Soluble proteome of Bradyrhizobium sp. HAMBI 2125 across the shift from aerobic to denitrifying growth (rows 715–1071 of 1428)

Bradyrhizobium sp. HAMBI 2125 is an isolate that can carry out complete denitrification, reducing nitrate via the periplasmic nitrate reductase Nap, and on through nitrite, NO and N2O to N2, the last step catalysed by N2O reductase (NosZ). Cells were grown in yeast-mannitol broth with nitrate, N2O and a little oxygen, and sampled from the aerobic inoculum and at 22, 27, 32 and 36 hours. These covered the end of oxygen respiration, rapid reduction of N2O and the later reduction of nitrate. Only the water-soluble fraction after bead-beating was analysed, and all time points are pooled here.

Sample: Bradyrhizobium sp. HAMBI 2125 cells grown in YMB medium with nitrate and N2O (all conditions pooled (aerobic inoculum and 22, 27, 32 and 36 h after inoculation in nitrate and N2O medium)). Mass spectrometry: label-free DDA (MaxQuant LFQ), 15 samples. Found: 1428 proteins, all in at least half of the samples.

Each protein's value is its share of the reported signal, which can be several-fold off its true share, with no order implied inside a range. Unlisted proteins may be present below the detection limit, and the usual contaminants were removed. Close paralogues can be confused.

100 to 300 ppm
aroC (Chorismate synthase); fabH (3-oxoacyl-[acyl-carrier-protein] synthase 3); ffh (Signal recognition particle protein); GA0061098_1001319 (Amino acid/amide ABC transporter substrate-binding protein, HAAT family); GA0061098_1001446 (Monosaccharide ABC transporter substrate-binding protein, CUT2 family); GA0061098_1001459 (Alanine dehydrogenase); GA0061098_1001656 (Farnesyl-diphosphate farnesyltransferase); GA0061098_1001661 (Membrane transport protein MMPL domain-containing protein); GA0061098_100168 (L-iditol 2-dehydrogenase); GA0061098_1001722 (3-oxo-tetronate kinase); GA0061098_1001724 (3-hydroxyisobutyrate dehydrogenase); GA0061098_1001736 (Uncharacterized oxidoreductase); GA0061098_1001745 (Amino acid ABC transporter substrate-binding protein, PAAT family); GA0061098_100210 (Glutathione reductase); GA0061098_1002151 (PKHD-type hydroxylase GA0061098_1002151); GA0061098_1002152 (Outer membrane transport energization protein ExbB); GA0061098_1002406 (CubicO group peptidase, beta-lactamase class C family); GA0061098_1002417 (Amino acid/amide ABC transporter ATP-binding protein 1, HAAT family); GA0061098_1002453 (Alanine racemase); GA0061098_1002487 (Peptidyl-prolyl cis-trans isomerase SurA); GA0061098_1002537 (CreA protein); GA0061098_1003135 (Thioredoxin reductase (NADPH)); GA0061098_1003186 (Propionyl-CoA synthetase); GA0061098_1003204 (Nitronate monooxygenase).
GA0061098_1003334 (Pimeloyl-CoA dehydrogenase, small subunit); GA0061098_1003358 (Leucyl aminopeptidase); GA0061098_10035 (UDP-glucose 6-dehydrogenase); GA0061098_100431 (Glutathione S-transferase); GA0061098_100453 (Carboxymethylenebutenolidase); GA0061098_100475 (Predicted N-acetyltransferase YhbS); GA0061098_100495 (Carbohydrate ABC transporter membrane protein 1, CUT1 family); GA0061098_100497 (Carbohydrate ABC transporter ATP-binding protein, CUT1 family); GA0061098_1005135 (cAMP-binding domain of CRP or a regulatory subunit of cAMP-dependent protein kinases); GA0061098_1005160 (Uncharacterized protein); GA0061098_1005195 (Two component, sigma54 specific, transcriptional regulator, Fis family); GA0061098_100539 (TRAP-type C4-dicarboxylate transport system, substrate-binding protein); GA0061098_100584 (UPF0335 protein GA0061098_100584); GA0061098_1006223 (Enoyl-CoA hydratase/carnithine racemase); GA0061098_1006226 (2-haloacid dehalogenase); GA0061098_1006229 (Aminotransferase); GA0061098_1006254 (Fe-S cluster assembly ATP-binding protein); GA0061098_100627 (NosR/NirI family transcriptional regulator, nitrous oxide reductase regulator); GA0061098_1007107 (Gluconate 5-dehydrogenase); GA0061098_1007118 (Uncharacterized conserved protein YndB, AHSA1/START domain); GA0061098_1007274 (dTDP-4-amino-4,6-dideoxygalactose transaminase); GA0061098_1007280 (Methyltransferase domain-containing protein); GA0061098_100733 (Glutathione S-transferase); GA0061098_10077 (Histidine triad (HIT) family protein).
GA0061098_1008160 (Cellulose biosynthesis protein BcsQ); GA0061098_1008219 (Phasin protein); GA0061098_1008280 (Lactoylglutathione lyase); GA0061098_1008281 (Tat (Twin-arginine translocation) pathway signal sequence); GA0061098_1009229 (Phospholipid/cholesterol/gamma-HCH transport system substrate-binding protein); GA0061098_1009235 (Universal stress protein family protein); GA0061098_1009238 (Polyhydroxyalkanoate synthase); GA0061098_100938 (Ferredoxin, 2Fe-2S); GA0061098_100951 (L-threonine ammonia-lyase); GA0061098_1010147 (Invasion protein IalB, involved in pathogenesis); GA0061098_101018 (Ferredoxin); GA0061098_101026 (Cytochrome bo3 quinol oxidase subunit 2); GA0061098_1010263 (Prephenate dehydrogenase); GA0061098_1010265 (Chorismate mutase); GA0061098_101044 (RraA famliy); GA0061098_1011222 (2-keto-4-pentenoate hydratase/2-oxohepta-3-ene-1,7-dioic acid hydratase (Catechol pathway)); GA0061098_1011258 (6-phosphogluconate dehydrogenase (Decarboxylating)); GA0061098_1012189 (D-alanine--D-alanine ligase); GA0061098_101221 (C4-dicarboxylate-binding protein DctP); GA0061098_101283 (Acetolactate synthase, small subunit); GA0061098_101288 (Phosphoserine phosphatase); GA0061098_1013106 (Phosphate starvation-inducible protein PhoH); GA0061098_1013168 (Formyl-CoA transferase); GA0061098_101475 (Uncharacterized conserved protein).
GA0061098_1015118 (Beta-1-3, beta-1-6-glucan biosynthesis protein); GA0061098_101536 (Lytic murein transglycosylase); GA0061098_101538 (DUF3597 domain-containing protein); GA0061098_10159 (Beta-N-acetylhexosaminidase); GA0061098_1017120 (Putative lumazine-binding); GA0061098_101732 (Acyl-CoA dehydrogenase); GA0061098_1018112 (Lipoprotein-anchoring transpeptidase ErfK/SrfK); GA0061098_101876 (Acetoin utilization deacetylase AcuC); GA0061098_1019109 (Succinate dehydrogenase subunit C); GA0061098_1019119 (Outer membrane protein OmpA); GA0061098_101993 (Uncharacterized protein); GA0061098_1020119 (Peptidase T); GA0061098_102024 (Delta-aminolevulinic acid dehydratase); GA0061098_102026 (Transcriptional regulator, MarR family); GA0061098_102184 (Aminotransferase); GA0061098_102192 ((3S)-malyl-CoA thioesterase); GA0061098_10223 (Flagellin); GA0061098_102285 (Aminomethyltransferase); GA0061098_102348 (Cytochrome C oxidase, cbb3-type, subunit III); GA0061098_102551 (Glycolate oxidase); GA0061098_102590 (Outer membrane immunogenic protein); GA0061098_102650 (dCTP deaminase); GA0061098_102658 (Ornithine carbamoyltransferase); GA0061098_102984 (Cobaltochelatase CobT subunit).
GA0061098_103013 (Thiamine-phosphate synthase); GA0061098_103229 (Glutamate carboxypeptidase); GA0061098_103510 (Methyl-accepting chemotaxis protein); GA0061098_103852 (Enamine deaminase RidA, house cleaning of reactive enamine intermediates, YjgF/YER057c/UK114 family); GA0061098_104223 (Asp-tRNAAsn/Glu-tRNAGln amidotransferase A subunit); GA0061098_104712 (Cytochrome C); glmS (Glutamine--fructose-6-phosphate aminotransferase [isomerizing]); hisS (Histidine--tRNA ligase); ihfA (Integration host factor subunit alpha); infC (Translation initiation factor IF-3); mltG (Endolytic murein transglycosylase); nuoB (NADH-quinone oxidoreductase subunit B); obg (GTPase Obg); parC (DNA topoisomerase 4 subunit A); pdxH (Pyridoxine/pyridoxamine 5-phosphate oxidase); prfA (Peptide chain release factor 1); purQ (Phosphoribosylformylglycinamidine synthase subunit PurQ); purS (Phosphoribosylformylglycinamidine synthase subunit PurS); rimO (Ribosomal protein S12 methylthiotransferase RimO); rimP (Ribosome maturation factor RimP); rnd (Ribonuclease D); surE (5-nucleotidase SurE); ubiE (Ubiquinone/menaquinone biosynthesis C-methyltransferase UbiE).

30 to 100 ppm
accD (Acetyl-coenzyme A carboxylase carboxyl transferase subunit beta); acdS (1-aminocyclopropane-1-carboxylate deaminase); cobT (Nicotinate-nucleotide--dimethylbenzimidazole phosphoribosyltransferase); cysQ (3(2),5-bisphosphate nucleotidase CysQ); dapE (Succinyl-diaminopimelate desuccinylase); dnaA (Chromosomal replication initiator protein DnaA); dnaJ (Chaperone protein DnaJ); dnaX (DNA polymerase III subunit gamma/tau); fabZ (3-hydroxyacyl-[acyl-carrier-protein] dehydratase FabZ); ftsY (Signal recognition particle receptor FtsY); GA0061098_1001329 (Monosaccharide ABC transporter substrate-binding protein, CUT2 family); GA0061098_1001349 (Peptide/nickel transport system substrate-binding protein); GA0061098_1001386 (Cobalamin biosynthesis protein CobW); GA0061098_1001413 (Peptide/nickel transport system substrate-binding protein); GA0061098_1001422 (NAD(P)-dependent dehydrogenase, short-chain alcohol dehydrogenase family).
GA0061098_1001468 (D-3-phosphoglycerate dehydrogenase); GA0061098_1001519 (Cytochrome c-type biogenesis protein); GA0061098_1001522 (Cytochrome c-type biogenesis protein CcmH); GA0061098_1001608 (Tripartite-type tricarboxylate transporter, receptor component TctC); GA0061098_1001625 (Outer membrane protein); GA0061098_1001632 (3-oxoacyl-[acyl-carrier protein] reductase); GA0061098_1001683 (Altronate hydrolase); GA0061098_1001713 (Ketoreductase domain-containing protein); GA0061098_1001716 (GST-like protein); GA0061098_1001727 (Amino acid/amide ABC transporter ATP-binding protein 2, HAAT family); GA0061098_1001728 (Amino acid/amide ABC transporter ATP-binding protein 1, HAAT family); GA0061098_1001739 (NADP-dependent 3-hydroxy acid dehydrogenase YdfG); GA0061098_1001827 (Uronate dehydrogenase); GA0061098_1002137 (4-hydroxy-tetrahydrodipicolinate synthase); GA0061098_1002174 (Carboxymuconolactone decarboxylase family protein).
GA0061098_1002186 (Alkyl hydroperoxide reductase AhpD); GA0061098_1002219 (D-serine deaminase, pyridoxal phosphate-dependent); GA0061098_1002223 (Xanthine dehydrogenase, molybdenum binding subunit apoprotein); GA0061098_1002228 (Zinc-binding dehydrogenase); GA0061098_100238 (2-isopropylmalate synthase); GA0061098_1002411 (Glutathione S-transferase); GA0061098_1002435 (NAD(P)-dependent dehydrogenase, short-chain alcohol dehydrogenase family); GA0061098_1002484 (Alcohol dehydrogenase); GA0061098_1002502 (Integral membrane protein, YjbE family); GA0061098_100257 (3-hydroxyacyl-[acyl-carrier-protein] dehydratase); GA0061098_100311 (NAD+ diphosphatase); GA0061098_1003117 (O-acetylhomoserine sulfhydrylase); GA0061098_1003132 (Enamine deaminase RidA, house cleaning of reactive enamine intermediates, YjgF/YER057c/UK114 family); GA0061098_1003146 (dTTP/UTP pyrophosphatase); GA0061098_1003181 (NAD(P)-dependent dehydrogenase, short-chain alcohol dehydrogenase family).
GA0061098_100320 (Nucleoid-associated protein GA0061098_100320); GA0061098_1003333 (Pimeloyl-CoA dehydrogenase, large subunit); GA0061098_1003345 (Methylenetetrahydrofolate reductase); GA0061098_1003407 (Sulfite reductase (NADPH) hemoprotein beta-component); GA0061098_1003435 (ATP-binding cassette, subfamily B); GA0061098_1003439 (MotA/TolQ/ExbB proton channel family protein); GA0061098_1003446 (Fructose-bisphosphate aldolase); GA0061098_100386 (Rhodanese-like domain-containing protein); GA0061098_10039 (Lrp/AsnC family transcriptional regulator); GA0061098_100392 (Enoyl-CoA hydratase); GA0061098_1004239 (Methyl-accepting chemotaxis protein); GA0061098_100428 (Metalloprotease); GA0061098_1004347 (Amino acid ABC transporter substrate-binding protein, PAAT family); GA0061098_100436 (Glutathione S-transferase); GA0061098_100437 (2-polyprenyl-6-methoxyphenol hydroxylase).
GA0061098_10044 (Signal peptide peptidase SppA); GA0061098_100468 (MoxR-like ATPase); GA0061098_10047 (Octaprenyl-diphosphate synthase); GA0061098_100494 (Carbohydrate ABC transporter membrane protein 2, CUT1 family); GA0061098_1005166 (Uncharacterized protein); GA0061098_1005200 (DUF1153 domain-containing protein); GA0061098_1005204 (Phosphatidylethanolamine N-methyltransferase /phosphatidyl-N-methylethanolamine N-methyltransferase); GA0061098_1005274 (Homocitrate synthase NifV); GA0061098_1005276 (Electron transfer flavoprotein alpha subunit apoprotein); GA0061098_100528 (NADPH-dependent 2,4-dienoyl-CoA reductase, sulfur reductase); GA0061098_100542 (Glutathione S-transferase); GA0061098_100546 (Uncharacterized conserved protein); GA0061098_10059 (DUF1348 domain-containing protein); GA0061098_1006102 (Glycosyltransferase involved in cell wall bisynthesis); GA0061098_1006106 (Alpha-2-macroglobulin).
GA0061098_1006221 (Tripartite-type tricarboxylate transporter, receptor component TctC); GA0061098_1006255 (Iron-regulated ABC transporter membrane component SufB); GA0061098_1006288 (Response regulator receiver domain-containing protein); GA0061098_1006289 (Two-component sensor histidine kinase, contains HisKA and HATPase domains); GA0061098_100630 (Cu-processing system ATP-binding protein); GA0061098_1006352 (Site-determining protein); GA0061098_100637 (Amine oxidase); GA0061098_1006378 (ATPase components of ABC transporters with duplicated ATPase domains); GA0061098_100638 (Beta-lactamase domain-containing protein); GA0061098_100712 (Phosphoglycolate phosphatase); GA0061098_1007195 (PXPV repeat-containing protein); GA0061098_1007215 (Zinc-type alcohol dehydrogenase-like protein); GA0061098_1007267 (Bifunctional protein HldE); GA0061098_1007291 (NAD(P)-dependent dehydrogenase, short-chain alcohol dehydrogenase family); GA0061098_1007296 (Predicted kinase, aminoglycoside phosphotransferase (APT) family).
GA0061098_1007301 (Crotonobetainyl-CoA:carnitine CoA-transferase CaiB); GA0061098_1007303 (Uncharacterized conserved protein, DUF849 family); GA0061098_10078 (tRNA-Thr(GGU) m(6)t(6)A37 methyltransferase TsaA); GA0061098_100798 (Oxaloacetate decarboxylase); GA0061098_1008112 (Pseudouridine synthase); GA0061098_1008120 (Lytic murein transglycosylase); GA0061098_1008143 (GatB/YqeY domain-containing protein); GA0061098_1008174 (Histidine kinase); GA0061098_100823 (Lipoprotein-anchoring transpeptidase ErfK/SrfK); GA0061098_1008231 (SAM-dependent methyltransferase, MidA family); GA0061098_1008250 (DNA-binding transcriptional regulator, MarR family); GA0061098_1008256 (Ribonuclease T2); GA0061098_100826 (Threonine synthase); GA0061098_1008286 (Pseudouridine synthase); GA0061098_1008305 (Inositol monophosphatase family protein).
GA0061098_1008318 (Chemotaxis protein CheZ); GA0061098_1008323 (META domain-containing protein); GA0061098_100874 (Amidase); GA0061098_1009169 (Tripartite-type tricarboxylate transporter, receptor component TctC); GA0061098_1009214 (Enoyl-CoA hydratase/carnithine racemase); GA0061098_1009243 (Amino acid/amide ABC transporter substrate-binding protein, HAAT family); GA0061098_100957 (Transcriptional regulator, AsnC family); GA0061098_1010125 (Alpha-1,4 glucan phosphorylase); GA0061098_101014 (DUF3108 domain-containing protein); GA0061098_1010140 (Glutathione S-transferase); GA0061098_1010160 (Predicted Zn-dependent peptidase); GA0061098_1010162 (Uncharacterized protein); GA0061098_1010171 (Two component transcriptional regulator, LuxR family); GA0061098_1010180 (Glyoxylase, beta-lactamase superfamily II); GA0061098_1010191 (Peptide/nickel transport system substrate-binding protein).
GA0061098_1010207 (Uncharacterized protein); GA0061098_101030 (Amino acid/amide ABC transporter substrate-binding protein, HAAT family); GA0061098_101061 (NitT/TauT family transport system substrate-binding protein); GA0061098_1011137 (Peptide/nickel transport system substrate-binding protein); GA0061098_101115 (4-phosphoerythronate dehydrogenase (FAD-dependent)); GA0061098_1011174 (Flagellin); GA0061098_1011183 (Flagellar hook protein FlgE); GA0061098_1011207 (TRAP-type C4-dicarboxylate transport system, small permease component); GA0061098_1012169 (ABC-2 type transport system ATP-binding protein); GA0061098_101298 (Putative tricarboxylic transport membrane protein); GA0061098_1013110 (Transcriptional regulator, contains XRE-family HTH domain); GA0061098_1013111 (Glutamate carboxypeptidase); GA0061098_1013125 (Uncharacterized protein); GA0061098_1013132 (Glyoxylate reductase); GA0061098_1013146 (Nucleotidyl transferase).
GA0061098_1013163 (TIGR02300 family protein); GA0061098_1013174 (Molecular chaperone IbpA, HSP20 family); GA0061098_10134 (Glyoxylase, beta-lactamase superfamily II); GA0061098_101365 (Carboxymethylenebutenolidase); GA0061098_101369 (Uncharacterized protein); GA0061098_101386 (2-methylcitrate dehydratase PrpD); GA0061098_101410 (Tungstate transport system substrate-binding protein); GA0061098_10142 (Alcohol dehydrogenase (Cytochrome c)); GA0061098_101471 (Predicted lipid carrier protein YhbT, contains SCP2 domain); GA0061098_1015119 (Exo-beta-1,3-glucanase, GH17 family); GA0061098_10153 (Exodeoxyribonuclease III); GA0061098_101544 (Fatty-acyl-CoA synthase); GA0061098_1017144 (Sulfonate transport system substrate-binding protein); GA0061098_101724 (Response regulator receiver domain-containing protein); GA0061098_101798 (Predicted flavoprotein CzcO associated with the cation diffusion facilitator CzcD).
GA0061098_1018106 (DnaJ-class molecular chaperone with C-terminal Zn finger domain); GA0061098_1018111 (Magnesium transporter); GA0061098_1018116 (Glyoxylase, beta-lactamase superfamily II); GA0061098_1018125 (2,5-diketo-D-gluconate reductase B); GA0061098_1018147 (Histidine kinase); GA0061098_1019159 (Lipase (Class 2)); GA0061098_101959 (Modulator of FtsH protease); GA0061098_1020131 (Methyltransferase, FkbM family); GA0061098_1020145 (Methylmalonyl-CoA epimerase); GA0061098_102037 (Tripartite-type tricarboxylate transporter, receptor component TctC); GA0061098_102060 (Uncharacterized conserved protein); GA0061098_1021111 (Glutathione S-transferase); GA0061098_1021129 (Uncharacterized conserved protein); GA0061098_1021130 (HemY protein); GA0061098_102176 (Pyridoxal phosphate homeostasis protein).
GA0061098_102182 (Outer-membrane lipoprotein carrier protein); GA0061098_102187 (Nitrogen regulatory protein P-II family); GA0061098_102193 (2-octaprenyl-6-methoxyphenol hydroxylase /2-octaprenyl-3-methyl-6-methoxy-1,4-benzoquinol hydroxylase); GA0061098_1022124 (Transcriptional regulator, BolA protein family); GA0061098_102349 (Phasin); GA0061098_102375 (Putative urate catabolism protein); GA0061098_102443 (Cu2+-exporting ATPase); GA0061098_10252 (Iron complex outermembrane recepter protein); GA0061098_102521 (Cytosine deaminase); GA0061098_102574 (Acyl-[acyl-carrier-protein]--UDP-N-acetylglucosamine O-acyltransferase); GA0061098_102579 (Zinc metalloprotease); GA0061098_102614 (Protein SCO1/2); GA0061098_102617 (Carbonic anhydrase); GA0061098_10262 (Glutathione S-transferase); GA0061098_102620 (UPF0311 protein GA0061098_102620).
GA0061098_102657 (33 kDa chaperonin); GA0061098_102660 (Global cell cycle regulator GcrA); GA0061098_102674 (OmpA-OmpF porin, OOP family); GA0061098_102691 (L-glutamine synthetase); GA0061098_102752 (4-carboxymuconolactone decarboxylase); GA0061098_102753 (3-oxoadipate enol-lactonase); GA0061098_102758 (MoxR-like ATPase); GA0061098_102779 (Dolichol-phosphate mannosyltransferase); GA0061098_102852 (L-glutamate ABC transporter ATP-binding protein /L-aspartate ABC transporter ATP-binding protein); GA0061098_10286 (Amidohydro-rel domain-containing protein); GA0061098_102923 (Histidine triad (HIT) family protein); GA0061098_102977 (Citrate synthase); GA0061098_103043 (D-3-phosphoglycerate dehydrogenase); GA0061098_103044 (Lipoprotein-anchoring transpeptidase ErfK/SrfK); GA0061098_103153 (Acyl-CoA dehydrogenase).
GA0061098_103218 (Methionine synthase (B12-independent)); GA0061098_103222 (Enoyl-CoA hydratase); GA0061098_103258 (Carbonic anhydrase or acetyltransferase, isoleucine patch superfamily); GA0061098_103317 (Choline dehydrogenase); GA0061098_103318 (Protein N-acetyltransferase, RimJ/RimL family); GA0061098_103319 (Gluconolactonase); GA0061098_103519 (Carbon-monoxide dehydrogenase medium subunit); GA0061098_103532 (Uncharacterized protein, contains caspase domain); GA0061098_10359 (HAMP domain-containing protein); GA0061098_10373 (Isoquinoline 1-oxidoreductase, beta subunit); GA0061098_103814 (Acetyl-CoA C-acetyltransferase); GA0061098_103922 (NAD(P)-dependent dehydrogenase, short-chain alcohol dehydrogenase family); GA0061098_104414 (Lipoprotein-releasing system permease protein); GA0061098_104710 (Molecular chaperone IbpA); GA0061098_10474 (Arabinose-5-phosphate isomerase).
GA0061098_10702 (Enamine deaminase RidA, house cleaning of reactive enamine intermediates, YjgF/YER057c/UK114 family); glmU (Bifunctional protein GlmU); glpK (Glycerol kinase); gmd (GDP-mannose 4,6-dehydratase); gmk (Guanylate kinase); gpt (Xanthine phosphoribosyltransferase); hemE (Uroporphyrinogen decarboxylase); hisF (Imidazole glycerol phosphate synthase subunit HisF); hisH (Imidazole glycerol phosphate synthase subunit HisH); kdsA (2-dehydro-3-deoxyphosphooctonate aldolase); lexA (LexA repressor); metZ (O-succinylhomoserine sulfhydrylase); mfd (Transcription-repair-coupling factor); murD (UDP-N-acetylmuramoylalanine--D-glutamate ligase); mutS (DNA mismatch repair protein MutS).
nusB (Transcription antitermination protein NusB); polA (DNA polymerase I); proB (Glutamate 5-kinase); pyrD (Dihydroorotate dehydrogenase (quinone)); pyrE (Orotate phosphoribosyltransferase); rlmN (Dual-specificity RNA methyltransferase RlmN); rpmD (50S ribosomal protein L30); rpsU (30S ribosomal protein S21); thyA (Thymidylate synthase); tolQ (Tol-Pal system protein TolQ); truB (tRNA pseudouridine synthase B); ubiG (Ubiquinone biosynthesis O-methyltransferase); upp (Uracil phosphoribosyltransferase).